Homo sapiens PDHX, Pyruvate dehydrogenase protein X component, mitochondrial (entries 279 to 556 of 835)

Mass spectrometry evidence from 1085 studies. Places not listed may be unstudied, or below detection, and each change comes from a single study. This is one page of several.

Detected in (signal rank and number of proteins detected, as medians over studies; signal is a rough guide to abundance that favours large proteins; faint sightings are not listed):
  mitral valve: rank 1400 of 3000 (1 study)
  HCT116 cells: rank 2000 of 5700 (29 studies, middle half 1600 to 2300)
  neural stem cells: rank 2400 of 8400 (2 studies, 2000 to 2700)
  SK-N-BE(2) cells (Homo sapiens with Human alphaherpesvirus 3): rank 1900 of 5600 (1 study)
  THP-1 cells (Homo sapiens with Semliki Forest virus): rank 1800 of 4900 (1 study)
  giant cell tumor of bone cells: rank 2200 of 7000 (1 study)
  white matter: rank 1400 of 3100 (4 studies, 900 to 1700)
  EOL-1 cells: rank 2000 of 5900 (1 study)
  HEL cells: rank 1900 of 5500 (1 study)
  NB4 cells: rank 1800 of 4900 (2 studies)
  retina: rank 1700 of 4100 (2 studies, 930 to 2400)
  prostate: rank 1800 of 4700 (2 studies, 1100 to 2400)
  SK-BR-3 cells: rank 1900 of 5600 (3 studies, 1100 to 2200)
  colon: rank 1700 of 4400 (5 studies, 920 to 2200)
  olfactory bulb: rank 1400 of 3000 (2 studies, 980 to 1900)
  SIG-M5 cells: rank 2000 of 5800 (1 study)
  U2OS cells: rank 2000 of 5900 (16 studies, middle half 1700 to 2500)
  granulosa cells: rank 1700 of 4000 (4 studies, 1400 to 2800)
  neurons: rank 2000 of 5800 (1 study)
  tumor pericytes: rank 2000 of 5600 (1 study)
  esophagus: rank 2000 of 5800 (3 studies, 1100 to 2100)
  OCI-AML5 cells: rank 2000 of 5900 (1 study)
  CD8+ T cells: rank 1400 of 2900 (1 study)
  U937 cells: rank 2000 of 5800 (5 studies, 1600 to 2800)
  KM12L4a cells: rank 2000 of 5600 (1 study)
  U251 cells: rank 2200 of 6600 (2 studies, 1900 to 2400)
  RS4;11 cells: rank 2000 of 5800 (1 study)
  HD-MB03 cells: rank 1800 of 4300 (2 studies, 1600 to 2000)
  kidney tubular epithelial cells: rank 2600 of 9200 (1 study)
  glioblastoma cells: rank 2200 of 6800 (4 studies, 1400 to 3200)
  cultured adipocytes: rank 2100 of 6000 (1 study)
  prostate cancer organoids: rank 2300 of 7100 (1 study)
  colorectal adenoma: rank 2000 of 5200 (2 studies, 1500 to 2400)
  amniotic fluid cells: rank 1400 of 2700 (1 study)
  HFFF-TERT fibroblasts (Homo sapiens with Human betaherpesvirus 5): rank 2300 of 7000 (2 studies, 1400 to 3100)
  HK-2 cells: rank 1800 of 4600 (2 studies, 1600 to 2100)
  HFFF2 cells (Homo sapiens with Human betaherpesvirus 5): rank 2300 of 6800 (1 study)
  choroid plexus organoids: rank 2200 of 6300 (1 study)
  HCC1937 cells: rank 1700 of 4100 (1 study)
  Ishikawa cells: rank 2000 of 5400 (2 studies, 1700 to 2300)
  lung: rank 2300 of 7300 (4 studies, 2000 to 3300)
  bile duct: rank 1900 of 4600 (1 study)
  telencephalic organoids: rank 2100 of 5900 (1 study)
  RH36 cells: rank 1800 of 4300 (1 study)
  liver metastasis: rank 2300 of 7000 (1 study)
  MEL202 R625G-DEG cells: rank 2500 of 7900 (1 study)
  HT-1080 cells: rank 2300 of 6600 (4 studies, 1600 to 2400)
  A375R cells: rank 2100 of 5600 (1 study)
  SK-MEL-147 cells: rank 2500 of 8000 (1 study)
  Flp-In 293 cells: rank 2500 of 7700 (1 study)
  H9 embryonic stem cells: rank 1900 of 4600 (1 study)
  BE(2)-C cells: rank 2400 of 7400 (1 study)
  SCC13 cells: rank 1900 of 4400 (1 study)
  THP-1 macrophages: rank 2100 of 5500 (6 studies, 1400 to 2900)
  A673 cells: rank 2200 of 5900 (2 studies, 1700 to 2600)
  peripheral blood leukemia cells: rank 2100 of 5600 (3 studies, 2000 to 2400)
  EBC-1 cells: rank 2000 of 5000 (2 studies, 1000 to 3000)
  T-REx-293 cells: rank 2400 of 7100 (2 studies, 1600 to 3200)
  EA.hy926 cells: rank 2500 of 7900 (2 studies, 2100 to 2900)
  MCF-7 cells: rank 2300 of 6400 (19 studies, middle half 1900 to 2900)
  osteoblasts: rank 2400 of 7100 (1 study)
  midbrain organoids: rank 2300 of 6300 (1 study)
  adrenal gland: rank 2300 of 6300 (3 studies, 2200 to 2400)
  UPMM2 cells: rank 1600 of 3000 (1 study)
  cultured cancer cells: rank 2600 of 8300 (1 study)
  RD cells: rank 2500 of 7700 (2 studies, 1700 to 3300)
  hepatocyte spheroids: rank 1600 of 3200 (3 studies, 1300 to 1700)
  bone marrow mesenchymal stem cells: rank 2100 of 5500 (2 studies, 2100 to 2200)
  HEK293T cells: rank 2200 of 5600 (39 studies, middle half 1800 to 2600)
  A-498 cells: rank 2500 of 7400 (1 study)
  neuroepithelial stem cells: rank 1600 of 3200 (1 study)
  OKF6/TERT1 cells: rank 1900 of 4100 (1 study)
  THP-1 cells: rank 2100 of 5000 (16 studies, middle half 1500 to 2400)
  PL-21 cells: rank 2200 of 5700 (1 study)
  SF188 cells: rank 1500 of 2800 (1 study)
  PANC-1 and stellate cell co-culture: rank 1400 of 2200 (1 study)
  acute myeloid leukemia cells: rank 1900 of 4300 (1 study)
  pancreas: rank 2300 of 6200 (3 studies, 1900 to 3000)
  lung tumor: rank 2400 of 6600 (3 studies, 1800 to 2600)
  HFFF-TERT fibroblasts (Homo sapiens with Vaccinia virus): rank 2500 of 6900 (2 studies, 2100 to 2800)
  Capan-2 cells: rank 2100 of 4900 (1 study)
  glioblastoma stem cells: rank 1500 of 2500 (1 study)
  LS174T cells: rank 2000 of 4700 (2 studies, 1400 to 2700)
  double-positive cells: rank 2200 of 5800 (1 study)
  HepaRG cells: rank 1400 of 2200 (3 studies, 1300 to 1500)
  HFFF-TERT fibroblasts: rank 2500 of 6900 (2 studies, 2200 to 2700)
  QH cells: rank 1800 of 3500 (1 study)
  placental villi (Homo sapiens with Zika virus): rank 1700 of 3200 (1 study)
  hepatocytes: rank 1800 of 3800 (6 studies, 1400 to 2700)
  MCF7 and T47D cells: rank 2600 of 7400 (1 study)
  coronary artery endothelial cells: rank 2100 of 4800 (2 studies, 1500 to 2600)
  lung adenocarcinoma cells: rank 2500 of 7100 (2 studies, 2400 to 2700)
  enteroids: rank 2400 of 6300 (1 study)
  monocyte-derived macrophages: rank 2100 of 5000 (8 studies, middle half 1800 to 2500)
  OMM2.5 cells: rank 1700 of 3400 (1 study)
  A549-ACE2 cells (Homo sapiens with Severe acute respiratory syndrome coronavirus 2): rank 2300 of 5700 (3 studies, 2200 to 3100)
  MKL-1 cells (Homo sapiens with Merkel cell polyomavirus): rank 1900 of 3900 (1 study)
  bone marrow mesenchymal stromal cells: rank 2100 of 4800 (2 studies, 1700 to 2600)
  naive pluripotent stem cells: rank 2000 of 4300 (1 study)
  NALM-6 cells: rank 2700 of 8100 (1 study)
  SKOV3-IP1 cells: rank 2400 of 6300 (1 study)
  AML blasts: rank 2300 of 5800 (2 studies, 1900 to 2700)
  A549 cells: rank 2500 of 6500 (23 studies, middle half 1800 to 3000)
  dermal microvascular endothelial cells: rank 2500 of 6700 (2 studies, 2200 to 2800)
  chronic lymphocytic leukemia cells: rank 1900 of 3800 (3 studies, 1800 to 2100)
  cerebral organoids: rank 2500 of 6500 (6 studies, 1800 to 3100)
  SK-OV-3 cells: rank 1900 of 3900 (3 studies, 1800 to 3200)
  MFM223 and MDA-MB-231 cells: rank 2600 of 6900 (1 study)
  U-87 MG cells: rank 2700 of 7900 (2 studies, 2300 to 3200)
  Kasumi-1 cells: rank 2100 of 4500 (3 studies, 1400 to 2300)
  Hs 766T cells: rank 1600 of 2700 (1 study)
  SiHa cells (Homo sapiens with Human papillomavirus type 16): rank 1900 of 3900 (1 study)
  UT-7 cells: rank 2400 of 5900 (1 study)
  retinal pigment epithelium: rank 2600 of 7100 (1 study)
  EGI-1 cells: rank 2400 of 5800 (1 study)
  A2780 cells: rank 2700 of 7300 (3 studies, 2000 to 2800)
  Patu-T cells: rank 1600 of 2800 (1 study)
  iPSC-derived myoblasts: rank 2400 of 5700 (1 study)
  A549-ACE2 cells: rank 2400 of 5700 (3 studies, 2200 to 3100)
  A549 cells (Homo sapiens with Simian adenovirus Y25 with Severe acute respiratory syndrome coronavirus 2): rank 2500 of 6400 (1 study)
  COR-L24 cells: rank 2900 of 8500 (1 study)
  ReN-derived astrocytes: rank 1500 of 2300 (1 study)
  iPSC-derived astrocytes: rank 2600 of 6800 (4 studies, 1100 to 3500)
  breast: rank 2400 of 5900 (3 studies, 960 to 2700)
  T-ALL cells: rank 2700 of 7500 (1 study)
  SH-SY5Y cells: rank 2700 of 7500 (13 studies, middle half 2300 to 2900)
  SNU-387 cells: rank 2500 of 6300 (2 studies, 2100 to 2900)
  patient-derived tumoroids: rank 2600 of 6600 (1 study)
  SK-MEL-28 cells: rank 2600 of 7000 (2 studies, 1900 to 3400)
  subcutaneous adipose tissue: rank 2000 of 3900 (3 studies, 1500 to 2500)
  mesenchymal stem cells: rank 2500 of 6300 (3 studies, 1600 to 3700)
  peripheral blood mononuclear cells: rank 2500 of 6100 (4 studies, 2100 to 2800)
  honeycomb cyst airway: rank 1900 of 3500 (1 study)
  MDA-MB-231-LM2 cells: rank 2400 of 5600 (1 study)
  intestinal epithelial cell monolayers: rank 2400 of 5500 (1 study)
  ML-2 cells: rank 2500 of 5800 (1 study)
  Burkitt lymphoma tumor: rank 2200 of 4900 (1 study)
  HUVEC-CS cells: rank 2500 of 5900 (1 study)
  cancer-associated fibroblasts: rank 2600 of 6700 (2 studies, 1700 to 3600)
  glioblastoma tumor: rank 1800 of 3100 (1 study)
  H1975 cells: rank 1800 of 3000 (1 study)
  HLE-B3 cells: rank 2200 of 4600 (1 study)
  T24 cells: rank 2900 of 7700 (2 studies, 2600 to 3100)
  SW48 cells: rank 1900 of 3400 (1 study)
  OCI cells: rank 1700 of 2600 (1 study)
  A549 cells (Homo sapiens with Human adenovirus C serotype 5): rank 2400 of 5600 (1 study)
  fibroblasts: rank 2800 of 7300 (3 studies, 1900 to 3500)
  renal proximal tubular epithelial cells: rank 2800 of 7500 (1 study)
  ovarian tumor: rank 2800 of 7300 (3 studies, 2400 to 2900)
  monocytes: rank 1800 of 3200 (2 studies, 1300 to 2300)
  cervical squamous cell carcinoma cells: rank 2600 of 6300 (1 study)
  UPMM3 cells: rank 1900 of 3200 (1 study)
  jejunal mucosa: rank 2600 of 6400 (1 study)
  hepatic progenitor cells: rank 1900 of 3400 (1 study)
  colon submucosa/wall: rank 1800 of 3000 (1 study)
  SK-MEL-2 cells: rank 2700 of 6600 (1 study)
  H4 neuroglioma cells: rank 1900 of 3500 (1 study)
  renal proximal tubular epithelial cells (Homo sapiens with BK polyomavirus): rank 2900 of 7500 (1 study)
  luminal progenitor cells: rank 2500 of 5800 (1 study)
  DLD-1 cells: rank 2200 of 4600 (7 studies, 1500 to 3300)
  RKO cells: rank 2700 of 6500 (6 studies, 2000 to 3900)
  HFFF2 cells: rank 2700 of 6700 (1 study)
  SW480 cells: rank 2800 of 6900 (7 studies, 950 to 4000)
  SNU-423 cells: rank 2700 of 6600 (1 study)
  neural stem cell spheroids: rank 1700 of 2600 (1 study)
  medulloblastoma tumor: rank 3000 of 8300 (1 study)
  Jurkat cells: rank 2700 of 6700 (12 studies, middle half 2400 to 3500)
  CD4+ CAR-T cells: rank 2400 of 5100 (1 study)
  meninges: rank 1600 of 2400 (1 study)
  liver: rank 2300 of 4800 (16 studies, middle half 2100 to 2700)
  BxPC-3 cells: rank 1900 of 3400 (2 studies, 1900 to 2000)
  myotubes: rank 2000 of 3700 (2 studies, 1600 to 2400)
  colon mucosa: rank 2100 of 3700 (4 studies, 1900 to 2300)
  transplanted colon organoids: rank 2300 of 4700 (1 study)
  placenta barrier model: rank 2800 of 7000 (1 study)
  KMS-34 cells: rank 2300 of 4700 (1 study)
  QBI-293 cells: rank 2800 of 7000 (1 study)
  A375 cells: rank 2600 of 6000 (12 studies, middle half 1800 to 2900)
  NCI-H1568 cells: rank 2900 of 7200 (1 study)
  exocrine pancreas: rank 2600 of 5800 (2 studies, 2500 to 2600)
  MelJuSo cells: rank 2800 of 6700 (1 study)
  colon cancer cells: rank 2600 of 6100 (1 study)
  pancreatic tumor epithelium: rank 1900 of 3200 (1 study)
  iPS cells: rank 2200 of 4300 (3 studies, 1900 to 2800)
  cytotrophoblast progenitor cells: rank 1800 of 2900 (1 study)
  DKFZ-BT66 cells: rank 2600 of 5700 (1 study)
  T cells: rank 2300 of 4800 (4 studies, 2000 to 2600)
  naive T cells: rank 2500 of 5400 (1 study)
  skull: rank 2400 of 5100 (1 study)
  melanoma: rank 2900 of 7400 (2 studies, 1600 to 4300)
  Huh7 xenograft tumor (Homo sapiens with Mus musculus): rank 2300 of 4400 (1 study)
  pancreatic stroma: rank 2500 of 5300 (1 study)
  HGEK-16 gingival keratinocytes (Homo sapiens with Aggregatibacter actinomycetemcomitans): rank 2000 of 3300 (1 study)
  head and neck squamous cell carcinoma tumor: rank 3300 of 9200 (1 study)
  hTERT RPE-1 cells: rank 3000 of 7800 (2 studies, 2200 to 3800)
  Panc 10.05 cells: rank 2500 of 5500 (1 study)
  platelets: rank 2000 of 3300 (2 studies, 1900 to 2100)
  skin: rank 2500 of 5200 (3 studies, 1500 to 2600)
  pancreatic cancer cell lines: rank 2000 of 3500 (1 study)
  small airway: rank 1800 of 2600 (1 study)
  limbal epithelial stem cells: rank 2200 of 4100 (1 study)
  SUM159PT cells: rank 2600 of 5600 (5 studies, 1900 to 3900)
  jejunal enteroids: rank 2800 of 6700 (1 study)
  Huh-7 Lunet cells: rank 1800 of 2700 (1 study)
  SK-N-SH cells: rank 2000 of 3300 (1 study)
  H441 cells: rank 3000 of 7600 (3 studies, 2000 to 3200)
  trophectoderm stem cells: rank 1900 of 3000 (1 study)
  NCI-H838 cells: rank 1900 of 3100 (1 study)
  OCI-AML3 cells: rank 2300 of 4300 (3 studies, 1700 to 2500)
  ARPE-19 cells: rank 2800 of 6600 (2 studies, 2600 to 3100)
  AGS cells: rank 2500 of 5300 (3 studies, 2300 to 2700)
  HUVEC: rank 2800 of 6500 (5 studies, 2100 to 4100)
  iPSC-derived astrocytes (Homo sapiens with JC polyomavirus): rank 3000 of 7600 (1 study)
  stem cell-derived cerebral organoids: rank 2600 of 5600 (1 study)
  keratinocytes: rank 2300 of 4300 (3 studies, 1800 to 2400)
  memory T cells: rank 2600 of 5500 (1 study)
  Expi293F cells: rank 2000 of 3400 (1 study)
  metastatic pancreatic ductal adenocarcinoma tumor: rank 2900 of 7000 (1 study)
  H4 cells: rank 2500 of 5100 (1 study)
  iPSC-derived cortical neurons: rank 2600 of 5500 (2 studies, 1500 to 3700)
  bronchial epithelial cells: rank 2600 of 5500 (1 study)
  HSMM-C3 cells: rank 2300 of 4100 (1 study)
  high-grade glioma: rank 2400 of 4600 (1 study)
  MDA-MB-415 cells: rank 2200 of 4000 (1 study)
  HGEK-16 gingival keratinocytes (Homo sapiens with Aggregatibacter aphrophilus): rank 2000 of 3300 (1 study)
  SK-N-SH cells (Homo sapiens with West Nile virus): rank 2000 of 3200 (1 study)
  HFFF-TERT fibroblasts (Homo sapiens with human cytomegalovirus): rank 2700 of 5800 (1 study)
  CD4+CCR6+ T cells: rank 2500 of 5000 (1 study)
  SCC-25 cells: rank 2000 of 3300 (1 study)
  exocrine pancreas parenchyma: rank 2700 of 5900 (1 study)
  colorectal tumor: rank 2800 of 6100 (3 studies, 2100 to 3700)
  mature monocyte-derived dendritic cells (Homo sapiens with human herpesvirus 2): rank 2200 of 3800 (1 study)
  articular chondrocytes: rank 3000 of 7200 (1 study)
  vertebra: rank 2700 of 5700 (1 study)
  HGEK-16 gingival keratinocytes (Homo sapiens with Aggregatibacter aphrophilus with Aggregatibacter actinomycetemcomitans): rank 2100 of 3300 (1 study)
  CuFi-5 cells: rank 2200 of 3700 (1 study)
  pancreatic stellate cells: rank 2300 of 4200 (1 study)
  SK-HEP-1 cells: rank 2200 of 3600 (1 study)
  SK-N-SH cells (Homo sapiens with Japanese encephalitis virus): rank 2000 of 3200 (1 study)
  thyroid gland: rank 2300 of 4100 (2 studies, 2100 to 2500)
  synovial fibroblasts: rank 2800 of 6000 (1 study)
  NBL-S cells: rank 2300 of 3900 (1 study)
  embryoid bodies: rank 3100 of 7200 (1 study)
  GAMG cells: rank 3000 of 7000 (2 studies, 2100 to 3900)
  A1847 cells: rank 2400 of 4400 (1 study)
  HGEK-16 gingival keratinocytes: rank 2000 of 3100 (1 study)
  urothelial cells: rank 3100 of 7500 (1 study)
  femoral artery: rank 2200 of 3600 (1 study)
  bronchial epithelial cells (Homo sapiens with Severe acute respiratory syndrome coronavirus 2): rank 2700 of 5400 (1 study)
  BT-474 cells: rank 2800 of 5800 (4 studies, 1900 to 3800)
  bronchial epithelial cells (Homo sapiens with Severe acute respiratory syndrome-related coronavirus): rank 2700 of 5400 (1 study)
  KURAMOCHI cells: rank 2600 of 5100 (1 study)
  Ewing sarcoma cells: rank 3100 of 7300 (1 study)
  endometrium: rank 2300 of 4000 (1 study)
  thymus: rank 2000 of 3100 (1 study)
  peripheral blood AML blasts: rank 2700 of 5500 (1 study)
  CD8+ CAR-T cells: rank 2900 of 6400 (1 study)
  olfactory neuroepithelial cells: rank 2000 of 2900 (1 study)
  THP-1 cells (Homo sapiens with Mycobacterium marinum): rank 2000 of 3100 (1 study)
  NCI-H2030 cells: rank 2800 of 5600 (2 studies, 2300 to 3300)
  HSC-6 cells: rank 2100 of 3200 (1 study)
  mesangial cells: rank 3100 of 6800 (1 study)
  neuroblastoma cells: rank 2300 of 3800 (1 study)
  adipose tissue mast cells: rank 2000 of 3000 (1 study)
  PNT1A cells: rank 2700 of 5300 (1 study)
  ovarian carcinoma: rank 2500 of 4400 (1 study)
  DU145 cells: rank 3000 of 6200 (2 studies, 2500 to 3400)
  lung endothelial cells: rank 3500 of 8500 (1 study)
  HFF-1 cells (Homo sapiens with Human betaherpesvirus 5): rank 2700 of 5100 (1 study)
  D283 Med cells: rank 3700 of 9600 (1 study)
  paraganglioma: rank 2200 of 3500 (1 study)
  kidney endothelial cells: rank 3500 of 8500 (1 study)
  urothelial cells (Homo sapiens with BK polyomavirus): rank 3300 of 7500 (1 study)
  anterior lens capsule: rank 2800 of 5500 (1 study)
  HCCLM3 cells: rank 2900 of 5800 (1 study)
  LS1034 cells: rank 3400 of 7900 (1 study)
  RPMI-8226 cells: rank 3000 of 6200 (2 studies, 2800 to 3200)
  endothelial colony forming cells: rank 3500 of 8300 (1 study)